# Proteome of untreated human gastric cancer xenograft tumours grown in mice (1 to 259 of 13485)

Human gastric cancer cells were grown as tumours in mice, and whole tumours from untreated control animals were analysed. A xenograft tumour contains human cancer cells embedded in mouse-derived blood, vessels and connective tissue. Proteins are therefore identified as either human or mouse.

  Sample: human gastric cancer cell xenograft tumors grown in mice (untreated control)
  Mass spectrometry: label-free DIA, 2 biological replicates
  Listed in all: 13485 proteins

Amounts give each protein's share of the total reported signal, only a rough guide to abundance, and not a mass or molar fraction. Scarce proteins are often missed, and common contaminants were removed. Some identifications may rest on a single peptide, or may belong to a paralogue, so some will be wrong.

Hbb-b1 (Hemoglobin subunit beta-1) from Mus musculus: 4.6%; Hba (Hemoglobin subunit alpha) from Mus musculus: 2.6%; Alb (Albumin) from Mus musculus: 1.5%; GAPDH (Glyceraldehyde-3-phosphate dehydrogenase) from Homo sapiens: 1.3%; Hbb-b2 (Hemoglobin subunit beta-2) from Mus musculus: 1.2%; VIM (Vimentin) from Homo sapiens: 1.2%; S100A6 (Protein S100-A6) from Homo sapiens: 1.1%; Eef1a1 (Elongation factor 1-alpha 1) from Mus musculus: 0.99%; DNAJA1 (DnaJ homolog subfamily A member 1) from Homo sapiens: 0.78%; HBA1 (Hemoglobin subunit alpha) from Homo sapiens: 0.72%; ENO1 (Alpha-enolase) from Homo sapiens: 0.72%; TUBB6 (Tubulin beta-6 chain) from Homo sapiens: 0.67%; TUBA1C (Tubulin alpha-1C chain) from Homo sapiens: 0.62%; HSP90AA1 (Heat shock protein HSP 90-alpha) from Homo sapiens: 0.56%; LDHA (L-lactate dehydrogenase A chain) from Homo sapiens: 0.55%; Tubb6 (Tubulin beta-6 chain) from Mus musculus: 0.53%; H1-2 (Histone H1.2) from Mus musculus: 0.51%.
PKM (Pyruvate kinase PKM) from Homo sapiens: 0.45%; PPIA (Peptidyl-prolyl cis-trans isomerase A) from Homo sapiens: 0.44%; Hspa8 (Heat shock cognate 71 kDa protein) from Mus musculus: 0.43%; PFN1 (Profilin-1) from Homo sapiens: 0.43%; Ywhaz (14-3-3 protein zeta/delta) from Mus musculus: 0.43%; NPM1 (Nucleophosmin) from Homo sapiens: 0.41%; Hsp90ab1 (Heat shock protein HSP 90-beta) from Mus musculus: 0.4%; TPI1 (Triosephosphate isomerase) from Homo sapiens: 0.39%; EHD2 (EH domain-containing protein 2) from Homo sapiens: 0.38%; ANXA2 (Annexin A2) from Homo sapiens: 0.38%; NME2 (Nucleoside diphosphate kinase B) from Homo sapiens: 0.36%; HSP90B1 (Endoplasmin) from Homo sapiens: 0.35%; HSPB1 (Heat shock protein beta-1) from Homo sapiens: 0.35%; LGALS1 (Galectin-1) from Homo sapiens: 0.34%; LDHB (L-lactate dehydrogenase B chain) from Homo sapiens: 0.32%; AHNAK (Neuroblast differentiation-associated protein AHNAK) from Homo sapiens: 0.31%; CAV1 (Caveolin-1) from Homo sapiens: 0.3%.
SLC25A6 (ADP/ATP translocase 3) from Homo sapiens: 0.29%; RPS27A (Ubiquitin-ribosomal protein eS31 fusion protein) from Homo sapiens: 0.28%; CFL1 (Cofilin-1) from Homo sapiens: 0.26%; Serpina1b (Alpha-1-antitrypsin 1-2) from Mus musculus: 0.26%; PRDX1 (Peroxiredoxin-1) from Homo sapiens: 0.26%; HSPA5 (Endoplasmic reticulum chaperone BiP) from Homo sapiens: 0.26%; MEMO1 (Protein MEMO1) from Homo sapiens: 0.25%; ALDOA (Fructose-bisphosphate aldolase A) from Homo sapiens: 0.25%; PGK1 (Phosphoglycerate kinase 1) from Homo sapiens: 0.24%; H2AX (Histone H2AX) from Homo sapiens: 0.23%; YWHAZ (14-3-3 protein zeta/delta) from Homo sapiens: 0.23%; YWHAB (14-3-3 protein beta/alpha) from Homo sapiens: 0.23%; ANXA1 (Annexin A1) from Homo sapiens: 0.23%; HSPE1 (10 kDa heat shock protein, mitochondrial) from Homo sapiens: 0.22%; H2bc21 (Histone H2B type 2-E) from Mus musculus: 0.2%; HMGA1 (High mobility group protein HMG-I/HMG-Y) from Homo sapiens: 0.2%; MSN (Moesin) from Homo sapiens: 0.2%.
HSPD1 (60 kDa heat shock protein, mitochondrial) from Homo sapiens: 0.19%; Acadl (Long-chain specific acyl-CoA dehydrogenase, mitochondrial) from Mus musculus: 0.19%; EEF2 (Elongation factor 2) from Homo sapiens: 0.18%; ANXA5 (Annexin A5) from Homo sapiens: 0.18%; LMNA (Prelamin-A/C) from Homo sapiens: 0.18%; S100A10 (Protein S100-A10) from Homo sapiens: 0.16%; RPLP2 (Large ribosomal subunit protein P2) from Homo sapiens: 0.15%; DSG2 (Desmoglein-2) from Homo sapiens: 0.15%; HSP90AB2P (Putative heat shock protein HSP 90-beta 2) from Homo sapiens: 0.15%; TXN (Thioredoxin) from Homo sapiens: 0.15%; Fgg (Fibrinogen gamma chain) from Mus musculus: 0.14%; HDAC1 (Histone deacetylase 1) from Homo sapiens: 0.14%; P4HB (Protein disulfide-isomerase) from Homo sapiens: 0.14%; EEF1G (Elongation factor 1-gamma) from Homo sapiens: 0.14%; FABP5 (Fatty acid-binding protein 5) from Homo sapiens: 0.14%; CLIC1 (Chloride intracellular channel protein 1) from Homo sapiens: 0.14%; Col1a1 (Collagen alpha-1(I) chain) from Mus musculus: 0.14%.
TPM4 (Tropomyosin alpha-4 chain) from Homo sapiens: 0.14%; Col12a1 (Collagen alpha-1(XII) chain) from Mus musculus: 0.14%; MYL6B (Myosin light chain 6B) from Homo sapiens: 0.13%; HNRNPC (Heterogeneous nuclear ribonucleoproteins C1/C2) from Homo sapiens: 0.13%; EEF1D (Elongation factor 1-delta) from Homo sapiens: 0.13%; Tf (Serotransferrin) from Mus musculus: 0.13%; Serpina3k (Serine protease inhibitor A3K) from Mus musculus: 0.13%; MDH2 (Malate dehydrogenase, mitochondrial) from Homo sapiens: 0.13%; GSTO1 (Glutathione S-transferase omega-1) from Homo sapiens: 0.13%; NCL (Nucleolin) from Homo sapiens: 0.13%; VDAC2 (Non-selective voltage-gated ion channel VDAC2) from Homo sapiens: 0.12%; Gsn (Gelsolin) from Mus musculus: 0.12%; RPS2 (Small ribosomal subunit protein uS5) from Homo sapiens: 0.12%; CAVIN1 (Caveolae-associated protein 1) from Homo sapiens: 0.12%; ATP5F1B (ATP synthase F(1) complex subunit beta, mitochondrial) from Homo sapiens: 0.12%; AIFM1 (Apoptosis-inducing factor 1, mitochondrial) from Homo sapiens: 0.12%; RPS10 (Small ribosomal subunit protein eS10) from Homo sapiens: 0.12%.
Apoa1 (Apolipoprotein A-I) from Mus musculus: 0.11%; FLNC (Filamin-C) from Homo sapiens: 0.11%; PPA1 (Inorganic pyrophosphatase) from Homo sapiens: 0.11%; Col1a2 (Collagen alpha-2(I) chain) from Mus musculus: 0.11%; Prdx5 (Peroxiredoxin-5, mitochondrial) from Mus musculus: 0.11%; MYH9 (Myosin-9) from Homo sapiens: 0.11%; PRDX6 (Peroxiredoxin-6) from Homo sapiens: 0.11%; Trmt10b (tRNA methyltransferase 10 homolog B) from Mus musculus: 0.11%; Serpina1c (Alpha-1-antitrypsin 1-3) from Mus musculus: 0.11%; C1QBP (Complement component 1 Q subcomponent-binding protein, mitochondrial) from Homo sapiens: 0.1%; Hpx (Hemopexin) from Mus musculus: 0.1%; ACTN4 (Alpha-actinin-4) from Homo sapiens: 0.1%; Ppib (Peptidyl-prolyl cis-trans isomerase B) from Mus musculus: 0.1%; Vim (Vimentin) from Mus musculus: 0.1%; Fga (Fibrinogen alpha chain) from Mus musculus: 0.1%; TKT (Transketolase) from Homo sapiens: 0.099%; Set (Protein SET) from Mus musculus: 0.099%.
MRPL37 (Large ribosomal subunit protein mL37) from Homo sapiens: 0.098%; RPS3 (Small ribosomal subunit protein uS3) from Homo sapiens: 0.098%; Ces1c (Carboxylesterase 1C) from Mus musculus: 0.097%; RPL12 (Large ribosomal subunit protein uL11) from Homo sapiens: 0.095%; RPL27A (Large ribosomal subunit protein uL15) from Homo sapiens: 0.094%; HNRNPAB (Heterogeneous nuclear ribonucleoprotein A/B) from Homo sapiens: 0.093%; PPIB (Peptidyl-prolyl cis-trans isomerase B) from Homo sapiens: 0.093%; GSS (Glutathione synthetase) from Homo sapiens: 0.092%; Sh3bgrl3 (SH3 domain-binding glutamic acid-rich-like protein 3) from Mus musculus: 0.092%; Gapdh (Glyceraldehyde-3-phosphate dehydrogenase) from Mus musculus: 0.091%; HSPA4 (Heat shock 70 kDa protein 4) from Homo sapiens: 0.091%; SAR1A (Small COPII coat GTPase SAR1A) from Homo sapiens: 0.088%; SFPQ (Splicing factor, proline- and glutamine-rich) from Homo sapiens: 0.088%; SYNCRIP (Heterogeneous nuclear ribonucleoprotein Q) from Homo sapiens: 0.088%; RPLP0 (Large ribosomal subunit protein uL10) from Homo sapiens: 0.088%; SLC25A5 (ADP/ATP translocase 2) from Homo sapiens: 0.088%; Rpl10a (Large ribosomal subunit protein uL1) from Mus musculus: 0.087%.
VCL (Vinculin) from Homo sapiens: 0.087%; HNRNPD (Heterogeneous nuclear ribonucleoprotein D0) from Homo sapiens: 0.087%; RPL6 (Large ribosomal subunit protein eL6) from Homo sapiens: 0.087%; NUMA1 (Nuclear mitotic apparatus protein 1) from Homo sapiens: 0.085%; Cap1 (Adenylyl cyclase-associated protein 1) from Mus musculus: 0.085%; Arhgdia (Rho GDP-dissociation inhibitor 1) from Mus musculus: 0.085%; EHD4 (EH domain-containing protein 4) from Homo sapiens: 0.085%; RPL35 (Large ribosomal subunit protein uL29) from Homo sapiens: 0.085%; Fgb (Fibrinogen beta chain) from Mus musculus: 0.084%; Tagln2 (Transgelin-2) from Mus musculus: 0.084%; ATP5F1A (ATP synthase F(1) complex subunit alpha, mitochondrial) from Homo sapiens: 0.084%; SLC25A3 (Solute carrier family 25 member 3) from Homo sapiens: 0.084%; Eef1b (Elongation factor 1-beta) from Mus musculus: 0.083%; RPL26L1 (Ribosomal protein uL24-like) from Homo sapiens: 0.082%; RPS3A (Small ribosomal subunit protein eS1) from Homo sapiens: 0.082%; HNRNPU (Heterogeneous nuclear ribonucleoprotein U) from Homo sapiens: 0.082%; CAPG (Macrophage-capping protein) from Homo sapiens: 0.082%.
FLNA (Filamin-A) from Homo sapiens: 0.082%; CLTC (Clathrin heavy chain 1) from Homo sapiens: 0.081%; Pdia3 (Protein disulfide-isomerase A3) from Mus musculus: 0.08%; CAP1 (Adenylyl cyclase-associated protein 1) from Homo sapiens: 0.08%; VDAC1 (Non-selective voltage-gated ion channel VDAC1) from Homo sapiens: 0.08%; Tpm3 (Tropomyosin alpha-3 chain) from Mus musculus: 0.079%; Ddx39a (ATP-dependent RNA helicase DDX39A) from Mus musculus: 0.079%; PLS3 (Plastin-3) from Homo sapiens: 0.079%; S100A13 (Protein S100-A13) from Homo sapiens: 0.079%; RPL5 (Large ribosomal subunit protein uL18) from Homo sapiens: 0.079%; PSME1 (Proteasome activator complex subunit 1) from Homo sapiens: 0.078%; PCBP2 (Poly(rC)-binding protein 2) from Homo sapiens: 0.078%; RPS19 (Small ribosomal subunit protein eS19) from Homo sapiens: 0.077%; RPL4 (Large ribosomal subunit protein uL4) from Homo sapiens: 0.077%; PLEC (Plectin) from Homo sapiens: 0.077%; RPL21 (Large ribosomal subunit protein eL21) from Homo sapiens: 0.076%; Nup85 (Nuclear pore complex protein Nup85) from Mus musculus: 0.076%.
CANX (Calnexin) from Homo sapiens: 0.076%; NDUFA13 (NADH dehydrogenase [ubiquinone] 1 alpha subcomplex subunit 13) from Homo sapiens: 0.076%; STMN1 (Stathmin) from Homo sapiens: 0.076%; PLIN3 (Perilipin-3) from Homo sapiens: 0.076%; INF2 (Inverted formin-2) from Homo sapiens: 0.075%; H1-4 (Histone H1.4) from Mus musculus: 0.075%; PTMA (Prothymosin alpha) from Homo sapiens: 0.074%; P03987 (Ig gamma-3 chain C region) from Mus musculus: 0.074%; RPL13A (Large ribosomal subunit protein uL13) from Homo sapiens: 0.074%; Rpl7a (Large ribosomal subunit protein eL8) from Mus musculus: 0.073%; HSPA1A/HSPA1B (Heat shock 70 kDa protein 1A) from Homo sapiens: 0.072%; RPL13 (Large ribosomal subunit protein eL13) from Homo sapiens: 0.071%; HNRNPR (Heterogeneous nuclear ribonucleoprotein R) from Homo sapiens: 0.071%; Nme2 (Nucleoside diphosphate kinase B) from Mus musculus: 0.07%; Rpl7 (Large ribosomal subunit protein uL30) from Mus musculus: 0.07%; NAMPT (Nicotinamide phosphoribosyltransferase) from Homo sapiens: 0.07%; RPL9 (Large ribosomal subunit protein uL6) from Homo sapiens: 0.07%.
WDR1 (WD repeat-containing protein 1) from Homo sapiens: 0.07%; SUB1 (Activated RNA polymerase II transcriptional coactivator p15) from Homo sapiens: 0.069%; PEBP1 (Phosphatidylethanolamine-binding protein 1) from Homo sapiens: 0.069%; RPL18 (Large ribosomal subunit protein eL18) from Homo sapiens: 0.069%; IPO7 (Importin-7) from Homo sapiens: 0.068%; KRT8 (Keratin, type II cytoskeletal 8) from Homo sapiens: 0.068%; DUSP15 (Dual specificity protein phosphatase 15) from Homo sapiens: 0.068%; CALR (Calreticulin) from Homo sapiens: 0.068%; Calr (Calreticulin) from Mus musculus: 0.067%; STIP1 (Stress-induced-phosphoprotein 1) from Homo sapiens: 0.067%; Pabpc1 (Polyadenylate-binding protein 1) from Mus musculus: 0.067%; HNRNPM (Heterogeneous nuclear ribonucleoprotein M) from Homo sapiens: 0.066%; CBR1 (Carbonyl reductase [NADPH] 1) from Homo sapiens: 0.065%; AHNAK2 (Protein AHNAK2) from Homo sapiens: 0.065%; VAT1 (Synaptic vesicle membrane protein VAT-1 homolog) from Homo sapiens: 0.065%; S100a9 (Protein S100-A9) from Mus musculus: 0.065%; Rpl6 (Large ribosomal subunit protein eL6) from Mus musculus: 0.064%.
PDIA3 (Protein disulfide-isomerase A3) from Homo sapiens: 0.064%; PTBP1 (Polypyrimidine tract-binding protein 1) from Homo sapiens: 0.063%; CAPZA2 (F-actin-capping protein subunit alpha-2) from Homo sapiens: 0.062%; PRDX3 (Thioredoxin-dependent peroxide reductase, mitochondrial) from Homo sapiens: 0.062%; Snx2 (Sorting nexin-2) from Mus musculus: 0.062%; KRT18 (Keratin, type I cytoskeletal 18) from Homo sapiens: 0.062%; YWHAQ (14-3-3 protein theta) from Homo sapiens: 0.062%; RASAL2 (Ras GTPase-activating protein nGAP) from Homo sapiens: 0.061%; Arf2 (ADP-ribosylation factor 2) from Mus musculus: 0.061%; MARCKS (Myristoylated alanine-rich C-kinase substrate) from Homo sapiens: 0.061%; RPS12 (Small ribosomal subunit protein eS12) from Homo sapiens: 0.061%; CNDP2 (Cytosolic non-specific dipeptidase) from Homo sapiens: 0.061%; RPL14 (Large ribosomal subunit protein eL14) from Homo sapiens: 0.061%; TPT1 (Translationally-controlled tumor protein) from Homo sapiens: 0.06%; RPL29 (Large ribosomal subunit protein eL29) from Homo sapiens: 0.06%; Mif (Macrophage migration inhibitory factor) from Mus musculus: 0.06%; Naxe (NAD(P)H-hydrate epimerase) from Mus musculus: 0.059%.
RPL3 (Large ribosomal subunit protein uL3) from Homo sapiens: 0.059%; FN1 (Fibronectin) from Homo sapiens: 0.059%; S100A11 (Protein S100-A11) from Homo sapiens: 0.058%; HNRNPH1 (Heterogeneous nuclear ribonucleoprotein H) from Homo sapiens: 0.058%; AKR1C1 (Aldo-keto reductase family 1 member C1) from Homo sapiens: 0.057%; Clpb (Mitochondrial disaggregase) from Mus musculus: 0.057%; Pfn1 (Profilin-1) from Mus musculus: 0.057%; GDI2 (Rab GDP dissociation inhibitor beta) from Homo sapiens: 0.057%; PARK7 (Parkinson disease protein 7) from Homo sapiens: 0.057%; CPNE1 (Copine-1) from Homo sapiens: 0.057%; ACAT1 (Acetyl-CoA acetyltransferase, mitochondrial) from Homo sapiens: 0.056%; ANP32B (Acidic leucine-rich nuclear phosphoprotein 32 family member B) from Homo sapiens: 0.056%; CORO1C (Coronin-1C) from Homo sapiens: 0.056%; S100A16 (Protein S100-A16) from Homo sapiens: 0.056%; TXNRD1 (Thioredoxin reductase 1, cytoplasmic) from Homo sapiens: 0.056%; PHB1 (Prohibitin 1) from Homo sapiens: 0.056%; PCNA (Proliferating cell nuclear antigen) from Homo sapiens: 0.056%.
ANP32A (Acidic leucine-rich nuclear phosphoprotein 32 family member A) from Homo sapiens: 0.056%; PTMS (Parathymosin) from Homo sapiens: 0.055%; ACTN1 (Alpha-actinin-1) from Homo sapiens: 0.055%; MIF (Macrophage migration inhibitory factor) from Homo sapiens: 0.055%; ARF4 (ADP-ribosylation factor 4) from Homo sapiens: 0.055%; TLL2 (Tolloid-like protein 2) from Homo sapiens: 0.055%; EZR (Ezrin) from Homo sapiens: 0.054%; SFN (14-3-3 protein sigma) from Homo sapiens: 0.054%; Tpp2 (Tripeptidyl-peptidase 2) from Mus musculus: 0.054%; PRDX5 (Peroxiredoxin-5, mitochondrial) from Homo sapiens: 0.054%; Igkc (Immunoglobulin kappa constant) from Mus musculus: 0.053%; GSN (Gelsolin) from Homo sapiens: 0.053%; NAP1L1 (Nucleosome assembly protein 1-like 1) from Homo sapiens: 0.053%; DYNC1LI1 (Cytoplasmic dynein 1 light intermediate chain 1) from Homo sapiens: 0.053%; EIF6 (Eukaryotic translation initiation factor 6) from Homo sapiens: 0.053%; LGALS3 (Galectin-3) from Homo sapiens: 0.053%; Cct3 (T-complex protein 1 subunit gamma) from Mus musculus: 0.052%.
PACS1 (Phosphofurin acidic cluster sorting protein 1) from Homo sapiens: 0.052%; PSMA6 (Proteasome subunit alpha type-6) from Homo sapiens: 0.052%; APEX1 (DNA repair nuclease/redox regulator APEX1) from Homo sapiens: 0.052%; C10orf67 (Uncharacterized protein C10orf67, mitochondrial) from Homo sapiens: 0.051%; PRKCSH (Glucosidase 2 subunit beta) from Homo sapiens: 0.051%; PSMD2 (26S proteasome non-ATPase regulatory subunit 2) from Homo sapiens: 0.05%; Atp1b3 (Sodium/potassium-transporting ATPase subunit beta-3) from Mus musculus: 0.05%; Srsf6 (Serine/arginine-rich splicing factor 6) from Mus musculus: 0.05%; TMED5 (Transmembrane emp24 domain-containing protein 5) from Homo sapiens: 0.05%; EXOSC10 (Exosome complex component 10) from Homo sapiens: 0.05%; UBE2V1 (Ubiquitin-conjugating enzyme E2 variant 1) from Homo sapiens: 0.05%; MICALL2 (MICAL-like protein 2) from Homo sapiens: 0.05%; TAF15 (TATA-binding protein-associated factor 2N) from Homo sapiens: 0.049%; PSMA7 (Proteasome subunit alpha type-7) from Homo sapiens: 0.049%; RAD23B (UV excision repair protein RAD23 homolog B) from Homo sapiens: 0.049%; Mpst (3-mercaptopyruvate sulfurtransferase) from Mus musculus: 0.049%; MAP3K20 (Mitogen-activated protein kinase kinase kinase 20) from Homo sapiens: 0.049%.
SDHA (Succinate dehydrogenase [ubiquinone] flavoprotein subunit, mitochondrial) from Homo sapiens: 0.049%; HSPA9 (Stress-70 protein, mitochondrial) from Homo sapiens: 0.049%; CDC42BPB (Serine/threonine-protein kinase MRCK beta) from Homo sapiens: 0.049%; RTN4 (Reticulon-4) from Homo sapiens: 0.049%.

Mouse haemoglobin chains, albumin and alpha-1-antitrypsin rank near the top, which reflects host blood and plasma perfusing the tumour rather than the cancer cells themselves. Human proteins typical of proliferating cancer cells are prominent, including glycolytic enzymes (GAPDH, ENO1, LDHA, PKM, TPI1), chaperones such as HSP90AA1 and HSPA5, and vimentin. Human and mouse orthologues share many peptides, so a protein's assignment to one species or the other is not always certain.